## PF3D7_1235500 – mRNA methyltransferase, putative in Plasmodium falciparum [Q8I567]

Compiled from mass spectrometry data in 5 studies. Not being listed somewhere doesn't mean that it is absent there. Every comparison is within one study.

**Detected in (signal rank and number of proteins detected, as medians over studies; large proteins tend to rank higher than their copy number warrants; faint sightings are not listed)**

• asexual blood stage (Plasmodium falciparum with Homo sapiens); rank 1100 of 5900 (1 study)
• gametocytes; rank 1500 of 4300 (1 study)
• cultured cells; rank 1500 of 3800 (2 studies, 1400 to 1600)
• stage V gametocytes; rank 1500 of 2300 (1 study)

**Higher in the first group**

• GID2 knockout vs wild type, in Plasmodium falciparum parasites in cultured human red blood cells, whole cell lysate: 1.6-fold (n=5)

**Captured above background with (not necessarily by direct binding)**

• PhIL1-BirA-GFP with biotin vs wild-type 3D7 with biotin, in streptavidin pull-downs from Plasmodium falciparum PfPhIL1-BirA-GFP blood-stage parasites vs streptavidin pull-downs from Plasmodium falciparum 3D7 blood-stage parasites: 4.5-fold (n=2)